## Histone-lysine N-methyltransferase 2A (KMT2A), Homo sapiens [Q03164] (entries 1 to 262 of 525)

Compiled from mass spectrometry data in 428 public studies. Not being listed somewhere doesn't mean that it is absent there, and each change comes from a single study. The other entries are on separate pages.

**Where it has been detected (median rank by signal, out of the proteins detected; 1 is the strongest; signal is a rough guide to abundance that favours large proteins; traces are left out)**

  D283 Med cells — #370 of 9600 (1 study)
  RC-K8 cells — #340 of 7800 (1 study)
  SF188 cells — #210 of 2800 (1 study)
  KBM-7 cells — #530 of 7500 (1 study)
  OCI-Ly1 cells — #760 of 7900 (1 study)
  NCI-H929 cells — #790 of 8500 (1 study)
  JJN-3 cells — #790 of 8400 (1 study)
  C-28/I2 cells — #540 of 3800 (1 study)
  iPSC-derived neural cells — #830 of 8300 (1 study)
  renal proximal tubular epithelial cells (Homo sapiens with BK polyomavirus) — #960 of 7500 (1 study)
  renal proximal tubular epithelial cells — #1000 of 7500 (1 study)
  BT-20 cells — #1100 of 8100 (1 study)
  HMy2.C1R cells — #1100 of 7700 (1 study)
  U1 cells (Homo sapiens with Human immunodeficiency virus 1) — #970 of 6400 (1 study)
  NALM-6 cells — #1100 of 8100 (1 study)
  T-ALL cells — #1100 of 7500 (1 study)
  LM2 cells — #1100 of 7400 (1 study)
  prostate cancer cells — #1100 of 7100 (3 studies, 470 to 4800)
  colorectal tumor — #1200 of 8000 (2 studies, 1100 to 1400)
  LS1034 cells — #1300 of 7900 (1 study)
  iPSC-derived neuronal cells — #1300 of 7600 (1 study)
  urothelial cells (Homo sapiens with BK polyomavirus) — #1300 of 7500 (1 study)
  KG-1a cells — #1200 of 6000 (1 study)
  urothelial cells — #1400 of 7500 (1 study)
  HaCaT cells (Homo sapiens with Human alphaherpesvirus 1) — #1200 of 5800 (1 study)
  fibroblasts (Homo sapiens with Murine respirovirus) — #1500 of 7300 (1 study)
  SK-N-BE(2) cells — #1400 of 5600 (1 study)
  embryoid bodies — #1600 of 7200 (1 study)
  ovarian clear cell carcinoma cells — #1500 of 6100 (1 study)
  CD34+ hematopoietic stem/progenitor cells — #1700 of 7000 (1 study)
  1BR3-hTERT cells — #1700 of 7400 (1 study)
  NCI-H1568 cells — #1700 of 7200 (1 study)
  SK-N-BE(2) cells (Homo sapiens with Human alphaherpesvirus 3) — #1500 of 5600 (1 study)
  Merkel cell carcinoma xenograft tumor (Homo sapiens with Mus musculus) — #2100 of 11000 (1 study)
  SU.86.86 cells — #1900 of 7900 (1 study)
  PANC-1 cells — #1800 of 7200 (4 studies, 1600 to 2500)
  ARPE-19 cells — #2000 of 8300 (1 study)
  PEO1 cells — #1800 of 6300 (1 study)
  colon cancer cells — #1800 of 6100 (1 study)
  MAST109 cells — #2200 of 8700 (1 study)
  1321N1 cells — #2500 of 11000 (1 study)
  KYSE-270 cells — #2200 of 8300 (1 study)
  H460 cells — #2000 of 6500 (1 study)
  cultured breast cell line — #2100 of 6900 (1 study)
  LS180 cells — #2600 of 11000 (1 study)
  osteosarcoma cells — #2100 of 7100 (1 study)
  embryonic stem cells — #2300 of 8000 (4 studies, 1400 to 3400)
  HFFF-TERT fibroblasts (Homo sapiens with human cytomegalovirus) — #2000 of 5800 (1 study)
  OKF6/TERT1 cells — #1700 of 4100 (1 study)
  OVCAR-8 cells — #2100 of 6600 (1 study)
  HaCaT cells — #2500 of 8400 (3 studies, 1300 to 4300)
  TIG-3 cells — #2200 of 6700 (1 study)
  OV231 cells — #2300 of 7200 (1 study)
  SCC13 cells — #1800 of 4400 (1 study)
  glioblastoma stem cells — #1400 of 2500 (1 study)
  Flp-In T-REx 293 cells — #2500 of 8300 (1 study)
  spleen — #1600 of 3200 (1 study)
  HLE-B3 cells — #1900 of 4600 (1 study)
  NB1 cells — #2500 of 8300 (2 studies, 1100 to 4000)
  COR-L24 cells — #2600 of 8500 (1 study)
  giant cell tumor of bone cells — #2400 of 7000 (1 study)
  HEK293T cells (Homo sapiens with Severe acute respiratory syndrome coronavirus 2) — #2100 of 5200 (1 study)
  KCNR cells — #2700 of 8700 (1 study)
  NT2-D1 cells — #2000 of 4800 (1 study)
  ME-1 cells — #2200 of 5800 (1 study)
  K029A cells — #2400 of 6600 (1 study)
  head and neck squamous cell carcinoma tumor — #2800 of 9200 (1 study)
  N/TERT-1 keratinocytes — #2400 of 6900 (1 study)
  RS4;11 cells — #2200 of 5800 (1 study)
  mesenchymal stem cells — #2400 of 6900 (2 studies, 1600 to 3300)
  foreskin fibroblasts — #2500 of 7200 (1 study)
  interventricular septum — #2200 of 5400 (1 study)
  luminal progenitor cells — #2300 of 5800 (1 study)
  SEM cells — #2700 of 8100 (1 study)
  LP-1 cells — #2700 of 8100 (1 study)
  articular chondrocytes — #2600 of 7200 (1 study)
  HEL92.1.7 cells — #2300 of 5800 (1 study)
  kidney tubular epithelial cells — #2900 of 9200 (1 study)
  fibroblasts — #2700 of 7500 (2 studies, 1600 to 3800)
  HCCLM3 cells — #2400 of 5800 (1 study)
  SK-MEL-28 cells — #3200 of 11000 (1 study)
  SW480 and SW620 cells — #1900 of 3700 (1 study)
  MDA-MB-435 cells — #1400 of 2000 (1 study)
  MCF7 cells — #2600 of 6700 (14 studies, middle half 2000 to 3300)
  HL-60 cells — #2400 of 5700 (3 studies, 2000 to 2900)
  CHME3 cells — #1900 of 3800 (1 study)
  cancer cell lines — #2600 of 6900 (2 studies, 1400 to 3800)
  pancreatic cancer cells — #2400 of 5900 (2 studies, 860 to 4000)
  cultured cancer cells — #2900 of 8300 (1 study)
  LNCaP AI cells — #2600 of 6700 (1 study)
  Mast97 cells — #3000 of 8700 (1 study)
  U-937 cells — #2500 of 5800 (3 studies, 1400 to 3400)
  SNU-C5 cells (Homo sapiens with Escherichia coli) — #3100 of 9100 (1 study)
  HEK293T cells — #2600 of 6300 (23 studies, middle half 2100 to 3700)
  Caco-2 cells — #2700 of 6800 (3 studies, 2200 to 3000)
  OE33 cells — #2000 of 3700 (1 study)
  OCI-AML2 cells — #2400 of 5200 (2 studies, 2100 to 2700)
  SH-SY5Y cells — #2900 of 7500 (11 studies, middle half 1600 to 3900)
  WaGa cells (Homo sapiens with Merkel cell polyomavirus) — #2200 of 4200 (1 study)
  medulloblastoma — #3000 of 7700 (2 studies, 2900 to 3100)
  22Rv1 cells — #2400 of 5200 (3 studies, 1700 to 3200)
  medulloblastoma tumor — #3100 of 8300 (1 study)
  VCaP cells — #2900 of 7100 (1 study)
  Caco-2 cells (Homo sapiens with Severe acute respiratory syndrome coronavirus 2) — #2900 of 7400 (1 study)
  HEK293 cells — #2900 of 7100 (22 studies, middle half 2000 to 4000)
  SNU-C5 cells — #3100 of 8000 (1 study)
  HCT116 cells — #2800 of 6700 (15 studies, middle half 2300 to 3700)
  bone marrow plasma cells — #2700 of 5900 (1 study)
  TT cells — #3100 of 8100 (1 study)
  bone marrow mesenchymal stem cells — #2900 of 7100 (1 study)
  293T cells (Homo sapiens with Severe acute respiratory syndrome coronavirus 2) — #3000 of 7600 (1 study)
  293T cells — #3000 of 7600 (1 study)
  SET-2 cells — #2700 of 5900 (1 study)
  UT-7 cells — #2700 of 5900 (1 study)
  cervical squamous cell carcinoma cells — #2800 of 6300 (1 study)
  UM-UC-3 cells — #2500 of 5200 (1 study)
  BT-549 cells — #3000 of 7200 (2 studies, 2300 to 3700)
  EBC-1 cells — #3000 of 7100 (1 study)
  NCI-H660 cells — #3500 of 9500 (1 study)
  T24 cells — #2700 of 5700 (3 studies, 1200 to 4200)
  GAMG cells — #3000 of 7000 (2 studies, 2200 to 3800)
  MCF7 and T47D cells — #3100 of 7400 (1 study)
  colorectal cancer organoids — #2900 of 6300 (2 studies, 2300 to 3500)
  hTERT RPE-1 cells — #3100 of 7100 (1 study)
  H1299 cells — #3200 of 7500 (2 studies, 2300 to 4100)
  A673 cells — #2800 of 5900 (2 studies, 2600 to 3000)
  MDA-MB-231 cells — #2900 of 6000 (14 studies, middle half 1900 to 3400)
  K562 cells — #3100 of 7100 (15 studies, middle half 2500 to 4600)
  peripheral blood mononuclear cells — #2900 of 5900 (3 studies, 2800 to 3200)
  Huh7 cells (Homo sapiens with Severe acute respiratory syndrome coronavirus 2) — #3300 of 7600 (1 study)
  THP-1 macrophages — #2400 of 4000 (2 studies, 290 to 4500)
  HAP1 cells — #3200 of 7200 (8 studies, middle half 2500 to 4000)
  MOLT-4 cells — #2800 of 5600 (2 studies, 2300 to 3400)
  RKO cells — #3200 of 7200 (2 studies, 2800 to 3600)
  osteoblasts — #3200 of 7100 (1 study)
  CD4+ T cells — #3300 of 7700 (2 studies, 2300 to 4400)
  skeletal muscle — #2700 of 5100 (1 study)
  chronic lymphocytic leukemia cells — #2100 of 3000 (1 study)
  HMC3 cells — #3400 of 8100 (2 studies, 3100 to 3800)
  QH cells — #2300 of 3500 (1 study)
  Huh7 cells — #3400 of 7900 (6 studies, 970 to 5200)
  THP-1 cells — #3000 of 6100 (5 studies, 2000 to 3200)
  tumor — #3000 of 6200 (1 study)
  A549-ACE2 cells — #3100 of 6300 (1 study)
  KG-1 cells — #3000 of 6000 (1 study)
  glioma stem cells — #3600 of 8500 (2 studies, 3000 to 4200)
  PLB-985 cells — #3000 of 5900 (1 study)
  OPM-2 cells — #3500 of 8100 (1 study)
  naive T cells — #2900 of 5400 (1 study)
  CD4+ CAR-T cells — #2800 of 5100 (1 study)
  induced neurons — #3600 of 8100 (2 studies, 2100 to 5000)
  BT-474 cells — #3600 of 8000 (2 studies, 1900 to 5200)
  gastric cancer cell lines — #3500 of 7500 (1 study)
  NB4 cells — #3100 of 6000 (1 study)
  Kasumi-1 cells — #2900 of 5200 (2 studies, 2700 to 3000)
  peripheral blood leukemia cells — #3000 of 5600 (3 studies, 1500 to 3200)
  A549-ACE2 cells (Homo sapiens with Severe acute respiratory syndrome coronavirus 2) — #3200 of 6300 (1 study)
  MDA-MB-468 cells — #3200 of 6200 (4 studies, 1200 to 3800)
  MD55A3 cells — #3600 of 7700 (1 study)
  HFFF-TERT fibroblasts (Homo sapiens with Human betaherpesvirus 5) — #3400 of 7000 (2 studies, 2900 to 3900)
  AsPC-1 cells — #3400 of 6700 (1 study)
  U2OS cells — #3600 of 7400 (9 studies, middle half 2900 to 4300)
  PNT1A cells — #3000 of 5300 (1 study)
  lentoid bodies — #3900 of 8700 (1 study)
  MV4-11 cells — #3300 of 6300 (4 studies, 2200 to 4600)
  ML-2 cells — #3200 of 5800 (1 study)
  Calu-3 cells — #3600 of 7400 (2 studies, 2800 to 4300)
  ERα-CALUX cells — #2900 of 4700 (1 study)
  OCI-AML3 cells — #3000 of 5200 (2 studies, 2800 to 3300)
  U-87 MG cells — #3600 of 7400 (1 study)
  EOL-1 cells — #3200 of 5900 (1 study)
  A549 cells — #3600 of 7300 (14 studies, middle half 3000 to 4300)
  DAOY cells — #3600 of 7000 (1 study)
  high-grade glioma — #2900 of 4600 (1 study)
  cortical organoids — #3000 of 4800 (1 study)
  NCI-H292 cells — #3300 of 6000 (1 study)
  PC-3 cells — #3700 of 7500 (4 studies, 2500 to 4700)
  iPSC-derived cardiac cells — #3600 of 6800 (1 study)
  A549 cells (Homo sapiens with Influenza A virus) — #4000 of 8800 (2 studies, 3100 to 5000)
  HFFF2 cells — #3600 of 6700 (1 study)
  SKOV3-IP1 cells — #3500 of 6300 (1 study)
  SW480 cells — #3900 of 7900 (5 studies, 1900 to 4500)
  OVCAR-3 cells — #4100 of 8700 (2 studies, 3200 to 5000)
  SNU-423 cells — #3600 of 6600 (1 study)
  AML cells — #3400 of 6000 (1 study)
  A375 cells — #3600 of 6800 (5 studies, 1700 to 4300)
  OV81.2 cells — #3800 of 7200 (1 study)
  A549 cells (Homo sapiens with Influenza B virus) — #3300 of 5300 (1 study)
  HFFF2 cells (Homo sapiens with Human betaherpesvirus 5) — #3700 of 6800 (1 study)
  glioblastoma cells — #3800 of 7200 (1 study)
  SUM159PT cells — #3600 of 6400 (3 studies, 1400 to 3700)
  T47D cells — #3600 of 6400 (2 studies, 3500 to 3800)
  induced pluripotent stem cells — #4000 of 7800 (10 studies, middle half 3000 to 4800)
  GP2d cells — #3600 of 6200 (1 study)
  RCC4 cells — #3600 of 6300 (1 study)
  RD cells — #4000 of 7700 (2 studies, 2700 to 5300)
  JeKo-1 cells — #3400 of 5500 (1 study)
  SaOS-2 cells — #3800 of 7000 (1 study)
  SKM-1 cells — #3600 of 6000 (1 study)
  MIA PaCa-2 cells — #3800 of 6800 (5 studies, 1700 to 4200)
  Calu-3 cells (Homo sapiens with Severe acute respiratory syndrome coronavirus 2) — #4000 of 7400 (3 studies, 3100 to 4300)
  cerebral organoids — #4100 of 7500 (3 studies, 1200 to 4900)
  MDA-MB-231-LM2 cells — #3500 of 5600 (1 study)
  DLD-1 cells — #4300 of 8100 (2 studies, 3800 to 4800)
  Jurkat cells — #3800 of 6500 (9 studies, middle half 2900 to 4800)
  monocyte-derived macrophages — #3600 of 5800 (1 study)
  Hs 578T cells — #3500 of 5500 (1 study)
  iPSC-derived retinal pigment epithelium — #4100 of 7600 (1 study)
  neural progenitor cells — #3900 of 6700 (2 studies, 3900 to 4000)
  HT-29 cells — #4400 of 8300 (4 studies, 830 to 4900)
  PSN1 cells — #4600 of 8900 (1 study)
  MEL202 R625G-DEG cells — #4300 of 7900 (1 study)
  Mono-Mac-6 cells — #3800 of 6000 (1 study)
  peripheral blood AML blasts — #3700 of 5500 (1 study)
  RPMI-8226 cells — #3900 of 6200 (2 studies, 2900 to 4800)
  LNCaP cells — #4300 of 7600 (2 studies, 3800 to 4900)
  HUVEC-CS cells — #3800 of 5900 (1 study)
  CD8+ CAR-T cells — #4000 of 6400 (1 study)
  SCaBER cells — #3700 of 5400 (1 study)
  A2780 cells — #4400 of 7600 (2 studies, 4000 to 4800)
  MCF10A cells — #4300 of 7400 (3 studies, 2600 to 5700)
  SW620 cells — #4200 of 6800 (3 studies, 3000 to 4500)
  A549 cells (Homo sapiens with Simian adenovirus Y25 with Severe acute respiratory syndrome coronavirus 2) — #4000 of 6400 (1 study)
  iPSC-derived astrocytes (Homo sapiens with JC polyomavirus) — #4400 of 7600 (1 study)
  neural stem cells — #4600 of 8400 (2 studies, 4600 to 4700)
  lymphoma cell lines — #4900 of 9100 (1 study)
  memory T cells — #3800 of 5500 (1 study)
  BE(2)-C cells — #4400 of 7400 (1 study)
  T-REx-293 cells — #4900 of 8900 (1 study)
  NCI-H1975 cells — #4600 of 7900 (1 study)
  Hep3B2.1-7 cells — #4200 of 6600 (1 study)
  brain — #4200 of 6300 (1 study)
  thoracic aorta — #4400 of 6800 (1 study)
  TEX cells — #4300 of 6800 (1 study)
  iPSC-derived cardiomyocytes — #4900 of 8500 (2 studies, 4100 to 5700)
  skin tumor — #4300 of 6500 (1 study)
  Flp-In 293 cells — #4700 of 7700 (1 study)
  THP-1 macrophages (Homo sapiens with Vaccinia virus) — #4600 of 7200 (1 study)
  Ewing sarcoma cells — #4600 of 7300 (1 study)
  HPAC cells — #4300 of 6100 (1 study)
  retinal pigment epithelium — #4600 of 7100 (1 study)
  fibroblasts (Homo sapiens with Human betaherpesvirus 5) — #4600 of 6900 (1 study)
  trophectoderm-like cells — #5200 of 8600 (1 study)
  MFM223 and MDA-MB-231 cells — #4700 of 6900 (1 study)
  BLM cells — #4900 of 7700 (1 study)
  KM12 cells — #4600 of 6700 (1 study)
  WM239A cells — #4800 of 7100 (1 study)
  liver sinusoidal endothelial cells — #4800 of 6800 (1 study)
  HepG2 cells — #5300 of 8200 (7 studies, 2700 to 5400)
  valve interstitial cells — #5100 of 7600 (1 study)
  SW1463 cells — #5500 of 8600 (1 study)
  SK-MEL-147 cells — #5400 of 8000 (1 study)
  endothelial colony forming cells — #5600 of 8300 (1 study)
  mobilized peripheral blood CD34+ cells — #5600 of 8300 (1 study)
  HEK293 Flp-In cells — #5700 of 8400 (1 study)
  LPS141 cells — #5700 of 8200 (1 study)

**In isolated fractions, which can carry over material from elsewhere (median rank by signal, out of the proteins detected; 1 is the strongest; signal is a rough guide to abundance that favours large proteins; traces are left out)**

  Huh7 cells, nucleus — #190 of 4200 (1 study)
  RPE1 cells, chromatin — #240 of 4600 (1 study)
  fibroblasts, nucleus (Homo sapiens with Murine respirovirus) — #510 of 6600 (1 study)
  fibroblasts, nucleus — #540 of 6600 (1 study)
  HEK293 cells, chromatin — #520 of 4500 (1 study)
  H1299 cells, nuclear inclusions — #480 of 3300 (1 study)